Title: COL4A1 (Collagen type IV alpha 1 chain), Canis lupus [Q28271]

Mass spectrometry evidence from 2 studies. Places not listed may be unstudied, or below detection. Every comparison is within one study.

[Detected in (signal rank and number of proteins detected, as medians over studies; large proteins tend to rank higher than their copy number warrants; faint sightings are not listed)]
- mammary tumor; #180 of 2000 (1 study)
- cerebrospinal fluid; #580 of 1000 (1 study)

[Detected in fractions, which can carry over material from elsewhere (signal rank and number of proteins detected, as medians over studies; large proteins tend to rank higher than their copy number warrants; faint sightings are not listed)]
- cerebrospinal fluid, extracellular vesicles; #100 of 1300 (1 study)
- cerebrospinal fluid, SEC fraction 4; #110 of 1100 (1 study)
- cerebrospinal fluid, SEC fraction 5; #260 of 1200 (1 study)

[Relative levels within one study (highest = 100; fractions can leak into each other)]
- fractions of cerebrospinal fluid: extracellular vesicles 100, SEC fraction 4 61, SEC fraction 5 10, whole 2, down to depleted of abundant proteins 2

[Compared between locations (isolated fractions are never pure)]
- pooled cerebrospinal fluid from dogs; SEC fraction 3 (EV-enriched) vs intact CSF: 51x higher (n=3)
- pooled cerebrospinal fluid from dogs; SEC fraction 3 vs SEC fraction 5: 6.5x higher (n=3)